== Polar metabolites in blood plasma of 3-month-old female C57BL/6NCrl mice (targeted negative-mode LC-MS/MS) ==

Blood was drawn by cardiac puncture from young adult female C57BL/6NCrl mice kept on a standard chow diet, and EDTA plasma was extracted with methanol. A fixed panel of known small molecules, mostly organic acids, sugars, nucleotides and amino acids, was measured by targeted triple-quadrupole mass spectrometry with negative-mode ionization. The plasma comes from a larger atlas of metabolism across organs, sexes and ages.

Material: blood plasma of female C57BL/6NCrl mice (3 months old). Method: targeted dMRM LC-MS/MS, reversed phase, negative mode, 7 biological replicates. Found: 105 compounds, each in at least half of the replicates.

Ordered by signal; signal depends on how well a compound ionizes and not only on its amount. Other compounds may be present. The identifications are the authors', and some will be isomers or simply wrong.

myo-Inositol; Malic acid; Citric acid or Isocitric acid; Taurine; 3-Hydroxybutyric acid; 2-Oxoglutaric acid; Phenylalanine; Tryptophan; Taurocholic acid; Aconitic acid; Succinic acid; Lactic acid; Glycerol 3-phosphate; Salicylic acid; Glutamic acid; Uric acid; 2-Hydroxyglutaric acid or Citramalic acid; Glutathione disulfide.
Tyrosine; Sorbose or Mannose; Pantothenic acid; Methionine; Galactonic acid or Gluconic acid; Pyruvic acid; Phenylpyruvic acid; Aspartic acid; dGMP or AMP; Glutamine; Malonic acid; Threonine; Citrulline; Homocitric acid; N-Acetylglutamic acid; Kynurenine; 2-Phosphoglyceric acid; Uridine.
N-Acetylaspartic acid; dGTP or ATP; Dihydroxyacetone phosphate; Glyceric acid; Xylose or Arabinose; Allantoin; Phosphoenolpyruvic acid; 4-Hydroxyphenylpyruvic acid; 2-Aminoadipic acid; UDP-galactose or UDP-glucose; Serine; Acetoacetic acid; Creatine; cAMP; Uracil; Maleic acid; Cystine; Carbamoylaspartic acid.
Sedoheptulose 7-phosphate; Phosphoethanolamine; 4-Hydroxybenzoic acid; Xanthosine; Asparagine; UMP; Leucine or Isoleucine; N-Acetylaspartylglutamic acid; Pyridoxal; 4-Pyridoxic acid; 2-Oxovaleric acid; Deoxyuridine; Salicyluric acid; 2-Deoxyribose; Deoxycytidine; Orotic acid; Maltose or Melibiose or Cellobiose; Carnitine.
Indoleacetic acid; Arginine; dGDP or ADP; UDP-N-acetylglucosamine; Histidine; 5'-Methylthioadenosine; CMP; ITP; Quinolinic acid; Riboflavin; N-Acetylneuraminic acid; IMP; dTDP; Proline; 2,3-Dihydroxybenzoic acid; trans-4-Hydroxyproline; 2,3-Dihydroxyisovaleric acid; UTP.
Methylglutaric acid or 2,2-Dimethylsuccinic acid or Adipic acid; Xanthine; Argininosuccinic acid; S-Adenosylhomocysteine; NAD+; Dihydroorotic acid; Quinic acid; Thymine; IDP; cGMP; Glutathione; Thiamine; FAD; GTP; Hypoxanthine.

Signal strength in negative-mode targeted assays depends heavily on how well each compound ionizes, so the order is not an order of concentration. Salicylic acid and its glycine conjugate salicyluric acid may come from the plant-based chow.